== s100w S100 calcium-binding protein W in Danio rerio ==

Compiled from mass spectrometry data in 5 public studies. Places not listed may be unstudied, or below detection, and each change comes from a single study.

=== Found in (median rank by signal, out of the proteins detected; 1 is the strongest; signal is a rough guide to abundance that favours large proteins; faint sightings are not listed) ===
• PAC2 cells: #600 of 6400 (1 study)
• sperm: #1200 of 4700 (1 study)
• eye: #1000 of 2700 (1 study)
• embryo: #2200 of 7700 (1 study)
• larval trunk: #2000 of 5700 (1 study)